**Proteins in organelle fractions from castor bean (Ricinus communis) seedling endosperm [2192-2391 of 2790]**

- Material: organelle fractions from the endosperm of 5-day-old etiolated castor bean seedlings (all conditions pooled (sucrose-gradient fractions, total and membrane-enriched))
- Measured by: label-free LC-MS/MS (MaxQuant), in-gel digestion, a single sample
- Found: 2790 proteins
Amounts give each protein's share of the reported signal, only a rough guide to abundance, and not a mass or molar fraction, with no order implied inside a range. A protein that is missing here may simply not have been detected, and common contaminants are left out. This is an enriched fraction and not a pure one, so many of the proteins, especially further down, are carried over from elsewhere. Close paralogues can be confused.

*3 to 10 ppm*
- PFP-BETA, Pyrophosphate--fructose 6-phosphate 1-phosphotransferase subunit beta
- RCOM_0024660, alanine transaminase
- RCOM_0073080, Class IV chitinase, putative
- RCOM_0161380, Phosphoethanolamine n-methyltransferase, putative
- RCOM_0188460, Transporter, putative
- RCOM_0246180, phosphoribosylformylglycinamidine synthase
- RCOM_0255490, N-acetyltransferase, putative
- RCOM_0379120, Histidine triad (Hit) protein, putative
- RCOM_0387240, Protein RTE1-HOMOLOG
- RCOM_0407820, Membralin, putative
- RCOM_0471160, H(\+)-transporting atpase plant/fungi plasma membrane type, putative
- RCOM_0474040, Xyloglucan endotransglucosylase/hydrolase
- RCOM_0478150, non-specific serine/threonine protein kinase
- RCOM_0484450, Wound-induced protein WIN1, putative
- RCOM_0516940, Cell division protein ftsZ, putative
- RCOM_0535930, glucose-6-phosphate 1-epimerase
- RCOM_0536700, Phytoene dehydrogenase, putative
- RCOM_0582700, 1-aminocyclopropane-1-carboxylate deaminase, putative
- RCOM_0605880, Alcohol dehydrogenase, putative
- RCOM_0622540, Cell division control protein, putative
- RCOM_0625080, Big map kinase/bmk, putative
- RCOM_0632140, DUF1365 domain-containing protein
- RCOM_0639550, Omega-6 fatty acid desaturase, chloroplast, putative
- RCOM_0664380, Catalytic, putative
- RCOM_0670030, Fumarylacetoacetase
- RCOM_0680900, 40S ribosomal protein S21
- RCOM_0686690, Dihydrolipoamide acetyltransferase component of pyruvate dehydrogenase complex
- RCOM_0708930, Eukaryotic translation initiation factor 3 subunit K
- RCOM_0718390, Dynamin, putative
- RCOM_0730450, Acyl-CoA thioesterase, putative
- RCOM_0731110, Neutral ceramidase
- RCOM_0767780, peroxidase
- RCOM_0771310, Coatomer subunit epsilon
- RCOM_0776150, Eukaryotic translation initiation factor 3 subunit I
- RCOM_0787750, Nutrient reservoir, putative
- RCOM_0787890, Adenosine 3-phospho 5-phosphosulfate transporter, putative
- RCOM_0797640, Potassium:hydrogen antiporter, putative
- RCOM_0816860, Aldo-keto reductase, putative
- RCOM_0914010, Chloride channel protein
- RCOM_0969300, 60S acidic ribosomal protein P1, putative
- RCOM_0983160, UDP-glucuronate decarboxylase
- RCOM_1023140, BRASSINOSTEROID INSENSITIVE 1, putative
- RCOM_1036610, Protein EXORDIUM-like 2
- RCOM_1091910, DNA repair protein xp-E, putative
- RCOM_1107260, S-adenosylmethionine-dependent methyltransferase, putative
- RCOM_1109320, GPI-anchored wall transfer protein, putative
- RCOM_1110760, Adenosine diphosphatase, putative
- RCOM_1119070, Uncharacterized protein
- RCOM_1132240, Choline transporter-like protein
- RCOM_1173530, Protein binding protein, putative
- RCOM_1223710, Aquaporin sip2.1, putative
- RCOM_1341620, Steroid 5-alpha reductase C-terminal domain-containing protein
- RCOM_1346580, Pentatricopeptide repeat-containing protein, putative
- RCOM_1381380, Uncharacterized protein
- RCOM_1403770, rRNA N-glycosylase
- RCOM_1428710, Cysteine synthase
- RCOM_1433060, Serine protease htra2, putative
- RCOM_1437100, Glycerol uptake protein, putative
- RCOM_1456130, DUF538 domain-containing protein
- RCOM_1471870, geranylgeranyl diphosphate reductase
- RCOM_1496490, ADP-ribosylation factor, putative
- RCOM_1496790, (S)-N-methylcoclaurine 3-hydroxylase isozyme, putative
- RCOM_1508190, Rhodanese domain-containing protein
- RCOM_1509430, Clathrin coat assembly protein ap-1, putative
- RCOM_1514800, HVA22-like protein
- RCOM_1574340, CYP726A17
- RCOM_1593790, Acyltransferase, putative
- RCOM_1614580, Phosphomannomutase
- RCOM_1616290, Polygalacturonase, putative
- RCOM_1616700, Proline iminopeptidase, putative
- RCOM_1619120, Longevity assurance factor, putative
- RCOM_1620190, UDP-arabinopyranose mutase
- RCOM_1620240, Probable 6-phosphogluconolactonase
- RCOM_1653010, Glycosyltransferase, putative
- RCOM_1678580, AMP dependent CoA ligase, putative
- RCOM_1683000, NAD dependent epimerase/dehydratase, putative
- RCOM_1690980, Ubiquitin-conjugating enzyme E2, putative
- RCOM_1711500, Inter-alpha-trypsin inhibitor heavy chain H3, putative
- rps8, 30S ribosomal protein S8, chloroplastic

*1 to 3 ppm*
- RCOM_0004440, Ubiquitin carboxyl-terminal hydrolase
- RCOM_0073480, Acetylglucosaminyltransferase, putative
- RCOM_0121040, PPIase cyclophilin-type domain-containing protein
- RCOM_0131920, PCI domain-containing protein
- RCOM_0134690, Alpha/beta hydrolase domain containing protein 1,3, putative
- RCOM_0157520, Cellulose synthase A catalytic subunit 6
- RCOM_0186340, BRASSINOSTEROID INSENSITIVE 1-associated receptor kinase 1, putative
- RCOM_0228160, Chorismate synthase
- RCOM_0242140, peptidylprolyl isomerase
- RCOM_0258730, Long-chain-alcohol oxidase
- RCOM_0327500, Hydrolase, putative
- RCOM_0338130, GTP cyclohydrolase II
- RCOM_0351810, Protein-S-isoprenylcysteine O-methyltransferase
- RCOM_0377480, Non-specific lipid-transfer protein
- RCOM_0493240, Cellulose synthase
- RCOM_0510040, 116 kD U5 small nuclear ribonucleoprotein component, putative
- RCOM_0524510, BAG domain-containing protein
- RCOM_0536190, RNA polymerase II transcription factor, putative
- RCOM_0556850, Mitochondrial uncoupling protein, putative
- RCOM_0581290, Transferase, putative
- RCOM_0629240, Clathrin assembly protein, putative
- RCOM_0679070, procollagen-proline 4-dioxygenase
- RCOM_0705630, Plastid-lipid-associated protein, chloroplast, putative
- RCOM_0711890, FRIGIDA interacting protein 1
- RCOM_0727700, Eukaryotic translation initiation factor 2 gamma subunit, putative
- RCOM_0733170, Sugar transporter, putative
- RCOM_0741740, histidine--tRNA ligase
- RCOM_0811140, Plant basic secretory protein (BSP) family protein
- RCOM_0837600, Small ribosomal subunit protein mS23
- RCOM_0837770, O-fucosyltransferase family protein
- RCOM_0852710, Amino acid permease, putative
- RCOM_0854050, H(\+)-transporting atpase plant/fungi plasma membrane type, putative
- RCOM_0855130, Translation factor GUF1 homolog, mitochondrial
- RCOM_0869600, Calmodulin, putative
- RCOM_0888250, Catalytic, putative
- RCOM_0900710, Pre-mRNA-processing-splicing factor, putative
- RCOM_0902180, Homoserine kinase
- RCOM_0902190, Prli-interacting factor l, putative
- RCOM_0902840, Ubiquitin thiolesterase
- RCOM_0903750, Endoplasmic reticulum transmembrane protein
- RCOM_0904160, glucan endo-1,3-beta-D-glucosidase
- RCOM_0905270, Cdp-diacylglycerol--glycerol-3-phosphate 3-phosphatidyltransferase, putative
- RCOM_0910820, sulfate adenylyltransferase
- RCOM_0915360, Oxysterol binding protein, putative
- RCOM_0919450, Cytochrome P450, putative
- RCOM_0919510, UDP-sugar transporter, putative
- RCOM_0923740, Protein kinase, putative
- RCOM_0936870, Vesicle-fusing ATPase
- RCOM_0944030, Periplasmic beta-glucosidase, putative
- RCOM_0953140, Importin beta-1, putative
- RCOM_0974010, Alpha-mannosidase
- RCOM_0975020, Dihydropyrimidinase, putative
- RCOM_1000460, UspA domain-containing protein
- RCOM_1032150, Translation initiation factor if-3, putative
- RCOM_1035790, 14-3-3 protein, putative
- RCOM_1047050, DNA repair protein reca, putative
- RCOM_1077250, UDP-galactose/UDP-N-acetylglucosamine transporter, putative
- RCOM_1078500, 4-hydroxy-4-methyl-2-oxoglutarate aldolase
- RCOM_1079240, DUF7733 domain-containing protein
- RCOM_1080850, Protein kinase domain-containing protein
- RCOM_1092960, Cation:chloride symporter, putative
- RCOM_1107270, Pyrroline-5-carboxylate reductase
- RCOM_1114190, 60S ribosomal protein L10, putative
- RCOM_1158010, Aldo-keto reductase, putative
- RCOM_1170810, Cytochrome P450, putative
- RCOM_1176180, Secretory carrier-associated membrane protein
- RCOM_1188020, Trichome birefringence-like N-terminal domain-containing protein
- RCOM_1196270, Cytochrome C oxidase assembly protein cox11, putative
- RCOM_1205080, Pentatricopeptide repeat-containing protein, putative
- RCOM_1212030, Ribonuclease t2, putative
- RCOM_1217840, Calcium ion binding protein, putative
- RCOM_1217850, mRNA cap-binding protein
- RCOM_1252080, Seipin
- RCOM_1278190, SNARE associated Golgi protein
- RCOM_1280310, Poly [ADP-ribose] polymerase
- RCOM_1280920, Transmembrane 9 superfamily member
- RCOM_1282690, Ubiquinone biosynthesis protein coq-8, putative
- RCOM_1288390, Transferase, transferring glycosyl groups, putative
- RCOM_1288590, Acetylglucosaminyltransferase, putative
- RCOM_1290870, Lactosylceramide 4-alpha-galactosyltransferase, putative
- RCOM_1315100, Methyltransferase
- RCOM_1315270, Nodulin-26, putative
- RCOM_1323580, Replicase polyprotein 1ab
- RCOM_1336530, Tubulin beta chain
- RCOM_1339660, Pyruvate dehydrogenase E1 component subunit alpha
- RCOM_1346960, ATP-dependent Clp protease proteolytic subunit
- RCOM_1381620, Magnesium and cobalt efflux protein corC
- RCOM_1403260, [acyl-carrier-protein] S-malonyltransferase
- RCOM_1428060, DNA-damage-repair/toleration protein DRT102, putative
- RCOM_1433550, Arginine/serine-rich splicing factor, putative
- RCOM_1435770, NAD dependent epimerase/dehydratase, putative
- RCOM_1450010, Squalene synthase
- RCOM_1460680, O-fucosyltransferase family protein
- RCOM_1474140, Ran binding protein, putative
- RCOM_1493480, AMP dependent CoA ligase, putative
- RCOM_1493920, Glycerate dehydrogenase, putative
- RCOM_1500380, Protein binding protein, putative
- RCOM_1500410, Heat-shock protein, putative
- RCOM_1505560, UDP-arabinopyranose mutase
- RCOM_1507670, MI domain-containing protein
- RCOM_1510360, Anthranilate phosphoribosyltransferase, putative
- RCOM_1514310, Abc transporter, putative
- RCOM_1520400, ATP binding protein, putative
- RCOM_1527060, Clustered mitochondria protein homolog
- RCOM_1534040, hydroxymethylbilane synthase
- RCOM_1585080, GH10 domain-containing protein
- RCOM_1589830, Cucumisin, putative
- RCOM_1591110, Dihydroflavonal-4-reductase, putative
- RCOM_1599550, Methyltransferase
- RCOM_1608600, P-type H(+)-exporting transporter
- RCOM_1621090, UDP-glucose 6-dehydrogenase
- RCOM_1629040, 26S protease regulatory subunit, putative
- RCOM_1633620, Carboxypeptidase
- RCOM_1669410, ARC6 IMS domain-containing protein
- RCOM_1691850, DUF7356 domain-containing protein
- RCOM_1698530, Beta-galactosidase
- RCOM_1773310, 1,3-beta-glucan synthase
- RCOM_1776390, Major facilitator superfamily domain-containing protein 12-like
- RCOM_1967980, Eukaryotic translation initiation factor 3 subunit L
- rps11, 30S ribosomal protein S11, chloroplastic
- SUS1, Sucrose synthase